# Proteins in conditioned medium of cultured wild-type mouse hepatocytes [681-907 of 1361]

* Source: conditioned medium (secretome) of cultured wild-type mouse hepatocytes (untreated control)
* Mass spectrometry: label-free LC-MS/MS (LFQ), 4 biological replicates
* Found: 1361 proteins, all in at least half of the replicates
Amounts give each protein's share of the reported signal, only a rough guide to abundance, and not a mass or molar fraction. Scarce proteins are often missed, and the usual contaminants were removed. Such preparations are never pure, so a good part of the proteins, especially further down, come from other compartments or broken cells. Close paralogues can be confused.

Kynureninase (Kynu) [Q9CXF0]: 140 ppm, annotated in: cytoplasm and cytosol; Glutathione S-transferase Mu 3 (Gstm3) [P19639]: 140 ppm, annotated in: cytoplasm; Eukaryotic translation initiation factor 4H (Eif4h) [Q9WUK2]: 140 ppm, annotated in: cytoplasm and perinuclear region; Activator of 90 kDa heat shock protein ATPase homolog 1 (Ahsa1) [Q8BK64]: 140 ppm, annotated in: cytoplasm and cytosol; Adenylosuccinate synthetase isozyme 2 (Adss2) [P46664]: 140 ppm, annotated in: cytoplasm and mitochondrion; Thymosin beta-10 (Tmsb10) [Q6ZWY8]: 140 ppm, annotated in: cytoplasm and cytoskeleton; Protein RCC2 (Rcc2) [Q8BK67]: 140 ppm, annotated in: nucleus and nucleolus; Serine/arginine-rich splicing factor 6 (Srsf6) [Q3TWW8]: 140 ppm, annotated in: nucleus; Glycylpeptide N-tetradecanoyltransferase 1 (Nmt1) [O70310]: 140 ppm, annotated in: cytoplasm and cytosol; Platelet-activating factor acetylhydrolase IB subunit beta (Pafah1b1) [P63005]: 130 ppm, annotated in: cytoplasm and cytoskeleton.
CD81 antigen (Cd81) [P35762]: 130 ppm, annotated in: cell membrane and basolateral cell membrane; Eukaryotic translation initiation factor 2A (Eif2a) [Q8BJW6]: 130 ppm; Mitogen-activated protein kinase 1 (Mapk1) [P63085]: 130 ppm, annotated in: cytoplasm and cytoskeleton; Ezrin (Ezr) [P26040]: 130 ppm, annotated in: apical cell membrane and cell projection; Small ribosomal subunit protein uS19 (Rps15) [P62843]: 130 ppm, annotated in: cytoplasm; Vasodilator-stimulated phosphoprotein (Vasp) [P70460]: 130 ppm, annotated in: cytoplasm and cytoskeleton; Thiopurine S-methyltransferase (Tpmt) [O55060]: 130 ppm, annotated in: cytoplasm; GMP synthase [glutamine-hydrolyzing] (Gmps) [Q3THK7]: 130 ppm, annotated in: cytoplasm and cytosol; Probable ATP-dependent RNA helicase DDX5 (Ddx5) [Q61656]: 130 ppm, annotated in: nucleus and nucleolus; Transcription factor BTF3 (Btf3) [Q64152]: 130 ppm, annotated in: cytoplasm and nucleus.
Eukaryotic translation initiation factor 5 (Eif5) [P59325]: 130 ppm, annotated in: cytoplasm; Serine/arginine-rich splicing factor 7 (Srsf7) [Q8BL97]: 130 ppm, annotated in: nucleus and cytoplasm; Elongin-C (Eloc) [P83940]: 130 ppm, annotated in: nucleus; Isoleucine--tRNA ligase, cytoplasmic (Iars1) [Q8BU30]: 130 ppm, annotated in: cytoplasm and cytosol; Nicotinamide phosphoribosyltransferase (Nampt) [Q99KQ4]: 130 ppm, annotated in: nucleus and cytoplasm; Pigment epithelium-derived factor (Serpinf1) [P97298]: 130 ppm, annotated in: secreted and melanosome; Carboxylesterase 3B (Ces3b) [Q8VCU1]: 120 ppm, annotated in: endoplasmic reticulum; Barrier-to-autointegration factor (Banf1) [O54962]: 120 ppm, annotated in: nucleus and chromosome; Eukaryotic translation initiation factor 5B (Eif5b) [Q05D44]: 120 ppm, annotated in: cytoplasm; Large ribosomal subunit protein eL42 (Rpl36a) [P83882]: 120 ppm, annotated in: cytoplasm.
Eukaryotic translation initiation factor 3 subunit G (Eif3g) [Q9Z1D1]: 120 ppm, annotated in: cytoplasm and nucleus; Eukaryotic translation initiation factor 3 subunit F (Eif3f) [Q9DCH4]: 120 ppm, annotated in: cytoplasm; Succinate--CoA ligase [ADP/GDP-forming] subunit alpha, mitochondrial (Suclg1) [Q9WUM5]: 120 ppm, annotated in: mitochondrion; Peroxisomal acyl-coenzyme A oxidase 1 (Acox1) [Q9R0H0]: 120 ppm, annotated in: peroxisome; Alanine--glyoxylate aminotransferase (Agxt) [O35423]: 120 ppm, annotated in: peroxisome and mitochondrion; Succinate--CoA ligase [ADP-forming] subunit beta, mitochondrial (Sucla2) [Q9Z2I9]: 120 ppm, annotated in: mitochondrion; Protein disulfide-isomerase A6 (Pdia6) [Q922R8]: 120 ppm, annotated in: endoplasmic reticulum and cell membrane; Large ribosomal subunit protein eL43 (Rpl37a) [P61514]: 120 ppm, annotated in: cytoplasm; Transportin-1 (Tnpo1) [Q8BFY9]: 120 ppm, annotated in: cytoplasm and nucleus; Actin-related protein 2/3 complex subunit 5 (Arpc5) [Q9CPW4]: 120 ppm, annotated in: cytoplasm and cytoskeleton.
High mobility group nucleosome-binding domain-containing protein 5 (Hmgn5) [Q9JL35]: 120 ppm, annotated in: nucleus; N-acylneuraminate cytidylyltransferase (Cmas) [Q99KK2]: 120 ppm, annotated in: nucleus; Protein SEC13 homolog (Sec13) [Q9D1M0]: 120 ppm, annotated in: cytoplasmic vesicle and copii-coated vesicle membrane; 3-hydroxyisobutyryl-CoA hydrolase, mitochondrial (Hibch) [Q8QZS1]: 120 ppm, annotated in: mitochondrion; SH3 domain-binding glutamic acid-rich-like protein 2 (Sh3bgrl2) [Q8BG73]: 120 ppm, annotated in: nucleus; Platelet-activating factor acetylhydrolase IB subunit alpha2 (Pafah1b2) [Q61206]: 120 ppm, annotated in: cytoplasm; 2-hydroxyacyl-CoA lyase 1 (Hacl1) [Q9QXE0]: 120 ppm, annotated in: peroxisome; ELAV-like protein 1 (Elavl1) [P70372]: 120 ppm, annotated in: cytoplasm and nucleus; Eukaryotic translation initiation factor 4B (Eif4b) [Q8BGD9]: 120 ppm; Elongin-B (Elob) [P62869]: 120 ppm, annotated in: nucleus.
Transforming protein RhoA (Rhoa/Rhoc) [Q9QUI0]: 120 ppm, annotated in: cell membrane and cytoplasm; Methylthioribulose-1-phosphate dehydratase (Apip) [Q9WVQ5]: 120 ppm, annotated in: cytoplasm; ADP/ATP translocase 1 (Slc25a4) [P48962]: 110 ppm, annotated in: mitochondrion and membrane; ATP-dependent RNA helicase DHX15 (Dhx15) [O35286]: 110 ppm, annotated in: nucleus and nucleolus; GTP cyclohydrolase 1 feedback regulatory protein (Gchfr) [P99025]: 110 ppm, annotated in: nucleus and cytoplasm; Adapter molecule crk (Crk) [Q64010]: 110 ppm, annotated in: cytoplasm and cell membrane; Dihydropyrimidinase-related protein 2 (Dpysl2) [O08553]: 110 ppm, annotated in: cytoplasm and cytosol; Lysosomal protective protein (Ctsa) [P16675]: 110 ppm, annotated in: lysosome; FACT complex subunit SPT16 (Supt16h) [Q920B9]: 110 ppm, annotated in: nucleus and chromosome; Thymosin beta-4 (Tmsb4x) [P20065]: 110 ppm, annotated in: cytoplasm and cytoskeleton.
Ras-related protein R-Ras2 (Rras2) [P62071]: 110 ppm, annotated in: cell membrane and Golgi; Small nuclear ribonucleoprotein-associated protein B (Snrpb/Snrpn) [P27048]: 110 ppm, annotated in: cytoplasm and cytosol; RNA-binding protein EWS (Ewsr1) [Q61545]: 110 ppm, annotated in: nucleus and cytoplasm; Vigilin (Hdlbp) [Q8VDJ3]: 110 ppm, annotated in: cytoplasm and nucleus; Collagen alpha-1(I) chain (Col1a1) [P11087]: 110 ppm, annotated in: secreted and extracellular space; Aldose reductase-related protein 2 (Akr1b8) [P45377]: 110 ppm, annotated in: cytoplasm; Protein CDV3 (Cdv3) [Q4VAA2]: 110 ppm, annotated in: cytoplasm; Selenide, water dikinase 1 (Sephs1) [Q8BH69]: 110 ppm, annotated in: cell membrane and nucleus; Hsp90 co-chaperone Cdc37 (Cdc37) [Q61081]: 110 ppm, annotated in: cytoplasm; ATP-binding cassette sub-family F member 1 (Abcf1) [Q6P542]: 110 ppm, annotated in: cytoplasm and nucleus.
Xylulose kinase (Xylb) [Q3TNA1]: 110 ppm; Glucosidase 2 subunit beta (Prkcsh) [O08795]: 110 ppm, annotated in: endoplasmic reticulum; Eukaryotic translation initiation factor 4 gamma 1 (Eif4g1) [Q6NZJ6]: 110 ppm, annotated in: cytoplasm and nucleus; Clathrin light chain B (Cltb) [Q6IRU5]: 110 ppm, annotated in: cytoplasmic vesicle membrane and membrane; ATP-dependent RNA helicase DDX39A (Ddx39a) [Q8VDW0]: 110 ppm, annotated in: nucleus and cytoplasm; Acetyl-coenzyme A synthetase, cytoplasmic (Acss2) [Q9QXG4]: 110 ppm, annotated in: cytoplasm and cytosol; Tubulin--tyrosine ligase-like protein 12 (Ttll12) [Q3UDE2]: 110 ppm, annotated in: cytoplasm and midbody; Transcription factor BTF3 homolog 4 (Btf3l4) [Q9CQH7]: 110 ppm; S-adenosylmethionine synthase isoform type-2 (Mat2a) [Q3THS6]: 110 ppm; Epoxide hydrolase 1 (Ephx1) [Q9D379]: 110 ppm, annotated in: microsome membrane and endoplasmic reticulum.
Probable ATP-dependent RNA helicase DDX6 (Ddx6) [P54823]: 110 ppm, annotated in: cytoplasm and p-body; Tetratricopeptide repeat protein 38 (Ttc38) [A3KMP2]: 110 ppm; Ubiquitin-conjugating enzyme E2 variant 1 (Ube2v1/Ube2v2) [Q9CZY3]: 100 ppm, annotated in: nucleus; FACT complex subunit SSRP1 (Ssrp1) [Q08943]: 100 ppm, annotated in: nucleus and chromosome; High mobility group protein HMG-I/HMG-Y (Hmga1) [P17095]: 100 ppm, annotated in: nucleus and chromosome; DAZ-associated protein 1 (Dazap1) [Q9JII5]: 100 ppm, annotated in: cytoplasm and nucleus; Calpain-2 catalytic subunit (Capn2) [O08529]: 100 ppm, annotated in: cytoplasm and cell membrane; Far upstream element-binding protein 2 (Khsrp) [Q3U0V1]: 100 ppm, annotated in: nucleus and cytoplasm; Importin subunit alpha-4 (Kpna3) [O35344]: 100 ppm, annotated in: cytoplasm and nucleus; Ran GTPase-activating protein 1 (Rangap1) [P46061]: 100 ppm, annotated in: cytoplasm and nucleus.
Complement component 1 Q subcomponent-binding protein, mitochondrial (C1qbp) [O35658]: 100 ppm, annotated in: mitochondrion and nucleus; Multifunctional protein CAD (Cad) [B2RQC6]: 100 ppm, annotated in: cytoplasm and nucleus; Phospholipase A-2-activating protein (Plaa) [P27612]: 100 ppm, annotated in: nucleus and cytoplasm; Galectin-3-binding protein (Lgals3bp) [Q07797]: 100 ppm, annotated in: secreted and extracellular space; 5-oxoprolinase (Oplah) [Q8K010]: 100 ppm, annotated in: cytoplasm and cytosol; Transcriptional activator protein Pur-alpha (Pura) [P42669]: 100 ppm, annotated in: nucleus; Synaptic vesicle membrane protein VAT-1 homolog (Vat1) [Q62465]: 100 ppm, annotated in: cytoplasm and mitochondrion; von Willebrand factor A domain-containing protein 5A (Vwa5a) [Q99KC8]: 100 ppm; Eukaryotic peptide chain release factor subunit 1 (Etf1) [Q8BWY3]: 100 ppm, annotated in: cytoplasm; Retinol dehydrogenase 7 (Rdh7/Hsd17b6) [O88451]: 99 ppm, annotated in: microsome and endoplasmic reticulum.
Eukaryotic translation initiation factor 4E (Eif4e) [P63073]: 99 ppm, annotated in: cytoplasm and p-body; N-acetyltaurine hydrolase (Pter) [Q60866]: 99 ppm, annotated in: cytoplasm and cytosol; Pyridoxine-5'-phosphate oxidase (Pnpo) [Q91XF0]: 98 ppm; Leucine-rich repeat flightless-interacting protein 1 (Lrrfip1) [Q3UZ39]: 98 ppm, annotated in: nucleus and cytoplasm; Alpha-centractin (Actr1a) [P61164]: 98 ppm, annotated in: cytoplasm and cytoskeleton; Phosphoribosylformylglycinamidine synthase (Pfas) [Q5SUR0]: 97 ppm, annotated in: cytoplasm; Sorbin and SH3 domain-containing protein 2 (Sorbs2) [Q3UTJ2]: 97 ppm, annotated in: cytoplasm and perinuclear region; Aminoacylase-1 (Acy1) [Q99JW2]: 97 ppm, annotated in: cytoplasm; RuvB-like 2 (Ruvbl2) [Q9WTM5]: 97 ppm, annotated in: nucleus and nucleoplasm; S-phase kinase-associated protein 1 (Skp1) [Q9WTX5]: 97 ppm.
Aromatic-L-amino-acid decarboxylase (Ddc) [O88533]: 97 ppm; Phosphatidylinositol-binding clathrin assembly protein (Picalm) [Q7M6Y3]: 97 ppm, annotated in: cell membrane and membrane; Obg-like ATPase 1 (Ola1) [Q9CZ30]: 96 ppm, annotated in: cytoplasm and nucleus; Cysteine and glycine-rich protein 2 (Csrp2) [P97314]: 96 ppm, annotated in: nucleus; Dihydrolipoyllysine-residue succinyltransferase component of 2-oxoglutarate dehydrogenase complex, mitochondrial (Dlst) [Q9D2G2]: 95 ppm, annotated in: mitochondrion and nucleus; Protein phosphatase 1 regulatory subunit 7 (Ppp1r7) [Q3UM45]: 95 ppm, annotated in: nucleus; Activated RNA polymerase II transcriptional coactivator p15 (Sub1) [P11031]: 95 ppm, annotated in: nucleus; F-actin-capping protein subunit alpha-1 (Capza1) [P47753]: 95 ppm, annotated in: cytoplasm and cytoskeleton; Proteasome activator complex subunit 3 (Psme3) [P61290]: 95 ppm, annotated in: nucleus and cytoplasm; GDH/6PGL endoplasmic bifunctional protein (H6pd) [Q8CFX1]: 95 ppm, annotated in: endoplasmic reticulum.
FGGY carbohydrate kinase domain-containing protein (Fggy) [A2AJL3]: 94 ppm; Enhancer of rudimentary homolog (Erh) [P84089]: 94 ppm, annotated in: nucleus; SUMO-activating enzyme subunit 1 (Sae1) [Q9R1T2]: 93 ppm, annotated in: nucleus; Glucosamine 6-phosphate N-acetyltransferase (Gnpnat1) [Q9JK38]: 92 ppm, annotated in: Golgi and endosome membrane; Eukaryotic translation initiation factor 3 subunit J-A (Eif3j1/Eif3j2) [Q3UGC7]: 92 ppm, annotated in: cytoplasm; Ras suppressor protein 1 (Rsu1) [Q01730]: 92 ppm; Peptidyl-prolyl cis-trans isomerase FKBP4 (Fkbp4) [P30416]: 92 ppm, annotated in: cytoplasm and cytosol; Guanine nucleotide-binding protein G(I)/G(S)/G(T) subunit beta-2 (Gnb2) [P62880]: 91 ppm, annotated in: cytoplasm and perinuclear region; Thioredoxin domain-containing protein 5 (Txndc5) [Q91W90]: 91 ppm, annotated in: endoplasmic reticulum; Serine/threonine-protein phosphatase CPPED1 (Cpped1) [Q8BFS6]: 91 ppm, annotated in: cytoplasm.
Ribose-phosphate pyrophosphokinase 1 (Prps1/Prps2) [Q9D7G0]: 91 ppm; Microtubule-associated protein RP/EB family member 1 (Mapre1) [Q61166]: 91 ppm, annotated in: cytoplasm and cytoskeleton; PRKC apoptosis WT1 regulator protein (Pawr) [Q925B0]: 90 ppm, annotated in: cytoplasm and nucleus; m7GpppX diphosphatase (Dcps) [Q9DAR7]: 89 ppm, annotated in: cytoplasm and nucleus; Glycine N-acyltransferase-like protein Keg1 (Keg1) [Q9DCY0]: 89 ppm, annotated in: cytoplasm and cytoskeleton; Ras-related protein Rab-1A (Rab1a) [P62821]: 89 ppm, annotated in: Golgi and endoplasmic reticulum; Dihydrofolate reductase (Dhfr) [P00375]: 89 ppm, annotated in: mitochondrion and cytoplasm; Cysteine--tRNA ligase, cytoplasmic (Cars1) [Q9ER72]: 89 ppm, annotated in: cytoplasm; Non-histone chromosomal protein HMG-14 (Hmgn1) [P18608]: 88 ppm, annotated in: nucleus and cytoplasm; TAR DNA-binding protein 43 (Tardbp) [Q921F2]: 88 ppm, annotated in: nucleus and cytoplasm.
Septin-9 (Septin9) [Q80UG5]: 88 ppm, annotated in: cytoplasm and cytoskeleton; 26S proteasome non-ATPase regulatory subunit 14 (Psmd14) [O35593]: 87 ppm; Adenylosuccinate lyase (Adsl) [P54822]: 86 ppm; Peptidyl-prolyl cis-trans isomerase FKBP3 (Fkbp3) [Q62446]: 86 ppm, annotated in: nucleus; Peroxisomal carnitine O-octanoyltransferase (Crot) [Q9DC50]: 85 ppm, annotated in: peroxisome; ADP-sugar pyrophosphatase (Nudt5) [Q9JKX6]: 85 ppm, annotated in: nucleus; Small nuclear ribonucleoprotein G (Snrpg) [P62309]: 85 ppm, annotated in: cytoplasm and cytosol; Isocitrate dehydrogenase [NADP], mitochondrial (Idh2) [P54071]: 85 ppm, annotated in: mitochondrion; Fermitin family homolog 2 (Fermt2) [Q8CIB5]: 85 ppm, annotated in: cytoplasm and cell cortex; Apoptosis regulator BAX (Bax) [Q07813]: 84 ppm, annotated in: mitochondrion and cytoplasm.
COP9 signalosome complex subunit 4 (Cops4) [O88544]: 84 ppm, annotated in: cytoplasm and nucleus; Large ribosomal subunit protein P1 (Rplp1) [P47955]: 84 ppm; N-acetylneuraminate-9-phosphate synthase (Nans) [Q99J77]: 83 ppm, annotated in: cytoplasm; Medium-chain specific acyl-CoA dehydrogenase, mitochondrial (Acadm) [P45952]: 83 ppm, annotated in: mitochondrion; Large ribosomal subunit protein eL29 (Rpl29) [P47915]: 81 ppm, annotated in: cytoplasm; Protein DDI1 homolog 2 (Ddi2) [A2ADY9]: 81 ppm, annotated in: cytoplasm and cytosol; Ataxin-10 (Atxn10) [P28658]: 81 ppm, annotated in: cytoplasm and perinuclear region; Splicing factor 3A subunit 1 (Sf3a1) [Q8K4Z5]: 80 ppm, annotated in: nucleus; NIF3-like protein 1 (Nif3l1) [Q9EQ80]: 80 ppm, annotated in: cytoplasm and nucleus; Serine/threonine-protein phosphatase 2A 55 kDa regulatory subunit B alpha isoform (Ppp2r2a) [Q6P1F6]: 79 ppm.
RuvB-like 1 (Ruvbl1) [P60122]: 79 ppm, annotated in: nucleus and nucleoplasm; 26S proteasome non-ATPase regulatory subunit 8 (Psmd8) [Q9CX56]: 79 ppm; Mitotic checkpoint protein BUB3 (Bub3) [Q9WVA3]: 79 ppm, annotated in: nucleus and chromosome; Calcyclin-binding protein (Cacybp) [Q9CXW3]: 79 ppm, annotated in: nucleus and cytoplasm; COP9 signalosome complex subunit 6 (Cops6) [O88545]: 78 ppm, annotated in: cytoplasm and nucleus; Thioredoxin reductase 2, mitochondrial (Txnrd2) [Q9JLT4]: 78 ppm, annotated in: mitochondrion; Cullin-1 (Cul1) [Q9WTX6]: 78 ppm; Dual specificity protein phosphatase 3 (Dusp3) [Q9D7X3]: 77 ppm, annotated in: nucleus and cytoplasm; Selenoprotein P (Selenop) [P70274]: 77 ppm, annotated in: secreted; Ubiquitin-conjugating enzyme E2 K (Ube2k) [P61087]: 76 ppm, annotated in: cytoplasm.
Brain acid soluble protein 1 (Basp1) [Q91XV3]: 76 ppm, annotated in: cell membrane and cell projection; Isochorismatase domain-containing protein 1 (Isoc1) [Q91V64]: 76 ppm; 2-oxoglutarate dehydrogenase complex component E1 (Ogdh) [Q60597]: 76 ppm, annotated in: mitochondrion and nucleus; Eukaryotic initiation factor 4A-II (Eif4a2) [P10630]: 75 ppm; Bone morphogenetic protein 1 (Bmp1) [P98063]: 75 ppm, annotated in: Golgi and secreted; RNA-binding protein 8A (Rbm8a) [Q9CWZ3]: 75 ppm, annotated in: nucleus and cytoplasm; Cysteine and glycine-rich protein 1 (Csrp1) [P97315]: 75 ppm, annotated in: nucleus; L-xylulose reductase (Dcxr) [Q91X52]: 75 ppm, annotated in: membrane and apical cell membrane; Coatomer subunit epsilon (Cope) [O89079]: 75 ppm, annotated in: cytoplasm and Golgi; Fatty acid-binding protein, intestinal (Fabp2) [P55050]: 74 ppm, annotated in: cytoplasm.
5-hydroxyisourate hydrolase (Urah) [Q9CRB3]: 74 ppm, annotated in: peroxisome; Protein CREG1 (Creg1) [O88668]: 74 ppm, annotated in: secreted; Endoplasmic reticulum resident protein 44 (Erp44) [Q9D1Q6]: 73 ppm, annotated in: endoplasmic reticulum; Testin (Tes) [P47226]: 73 ppm, annotated in: cytoplasm and cell junction; Actin-like protein 6A (Actl6a) [Q9Z2N8]: 73 ppm, annotated in: nucleus; Eukaryotic translation initiation factor 3 subunit K (Eif3k) [Q9DBZ5]: 72 ppm, annotated in: nucleus and cytoplasm; Myeloid-derived growth factor (Mydgf) [Q9CPT4]: 72 ppm, annotated in: secreted and endoplasmic reticulum; V-type proton ATPase catalytic subunit A (Atp6v1a) [P50516]: 72 ppm, annotated in: cytoplasm and cytosol; High mobility group protein B3 (Hmgb3) [O54879]: 72 ppm, annotated in: nucleus and chromosome; Propionyl-CoA carboxylase beta chain, mitochondrial (Pccb) [Q99MN9]: 72 ppm, annotated in: mitochondrion.
Methyltransferase-like 26 (Mettl26) [Q9DCS2]: 71 ppm; Methionine aminopeptidase 2 (Metap2) [O08663]: 71 ppm, annotated in: cytoplasm; Galactokinase (Galk1) [Q9R0N0]: 71 ppm; Carboxypeptidase Q (Cpq) [Q9WVJ3]: 71 ppm, annotated in: endoplasmic reticulum and Golgi; NEDD8-activating enzyme E1 catalytic subunit (Uba3) [Q8C878]: 70 ppm; THO complex subunit 4 (Alyref/Alyref2) [O08583]: 70 ppm, annotated in: nucleus and cytoplasm; NPC intracellular cholesterol transporter 2 (Npc2) [Q9Z0J0]: 70 ppm, annotated in: secreted and endoplasmic reticulum; Extracellular matrix protein 1 (Ecm1) [Q61508]: 69 ppm, annotated in: secreted and extracellular space; Isochorismatase domain-containing protein 2A (Isoc2a) [P85094]: 69 ppm, annotated in: cytoplasm and nucleus; Cadherin-1 (Cdh1) [P09803]: 69 ppm, annotated in: cell junction and adherens junction.
Centrosomal protein of 290 kDa (Cep290) [Q6A078]: 69 ppm, annotated in: cytoplasm and cytoskeleton; Cytoplasmic dynein 1 intermediate chain 2 (Dync1i2) [O88487]: 69 ppm, annotated in: cytoplasm and cytoskeleton; Microsomal glutathione S-transferase 1 (Mgst1) [Q91VS7]: 69 ppm, annotated in: endoplasmic reticulum and mitochondrion; Peroxisomal trans-2-enoyl-CoA reductase (Pecr) [Q99MZ7]: 68 ppm, annotated in: peroxisome; Poly(rC)-binding protein 2 (Pcbp2) [Q61990]: 68 ppm, annotated in: nucleus and cytoplasm; Glutamine--tRNA ligase (Qars1) [Q8BML9]: 68 ppm, annotated in: cytoplasm and cytosol; CXXC motif containing zinc binding protein (Czib) [Q8BHG2]: 68 ppm; Dipeptidyl peptidase 2 (Dpp7) [Q9ET22]: 68 ppm, annotated in: lysosome and cytoplasmic vesicle; CD2-associated protein (Cd2ap) [Q9JLQ0]: 68 ppm, annotated in: cytoplasm and cytoskeleton; Heterogeneous nuclear ribonucleoprotein L-like (Hnrnpll) [Q921F4]: 67 ppm.
Putative RNA-binding protein Luc7-like 1 (Luc7l) [Q9CYI4]: 67 ppm; Nucleosome assembly protein 1-like 4 (Nap1l4) [Q78ZA7]: 67 ppm, annotated in: nucleus and cytoplasm; Dynamin-2 (Dnm2) [P39054]: 67 ppm, annotated in: cytoplasm and cytoskeleton; Eukaryotic translation initiation factor 1A (Eif1a) [Q60872]: 67 ppm, annotated in: cytoplasm; Tubulin-specific chaperone A (Tbca) [P48428]: 66 ppm, annotated in: cytoplasm and cytoskeleton; Short-chain specific acyl-CoA dehydrogenase, mitochondrial (Acads) [Q07417]: 66 ppm, annotated in: mitochondrion; Jupiter microtubule associated homolog 1 (Jpt1) [P97825]: 66 ppm, annotated in: nucleus and cytoplasm; COP9 signalosome complex subunit 2 (Cops2) [P61202]: 66 ppm, annotated in: cytoplasm and nucleus; Palladin (Palld) [Q9ET54]: 66 ppm, annotated in: cytoplasm and cytoskeleton; Ribosome maturation protein SBDS (Sbds) [P70122]: 66 ppm, annotated in: cytoplasm and nucleus.
Monocyte differentiation antigen CD14 (Cd14) [P10810]: 66 ppm, annotated in: cell membrane and secreted; Delta-1-pyrroline-5-carboxylate dehydrogenase, mitochondrial (Aldh4a1) [Q8CHT0]: 65 ppm, annotated in: mitochondrion; Ubiquitin carboxyl-terminal hydrolase isozyme L3 (Uchl3/Uchl4) [Q9JKB1]: 65 ppm, annotated in: cytoplasm; Splicing factor 3B subunit 3 (Sf3b3) [Q921M3]: 64 ppm, annotated in: nucleus; Nicotinate phosphoribosyltransferase (Naprt) [Q8CC86]: 64 ppm, annotated in: cytoplasm and cytosol; MYG1 exonuclease (Myg1) [Q9JK81]: 64 ppm, annotated in: nucleus and nucleoplasm; 3-hydroxyisobutyrate dehydrogenase, mitochondrial (Hibadh) [Q99L13]: 64 ppm, annotated in: mitochondrion.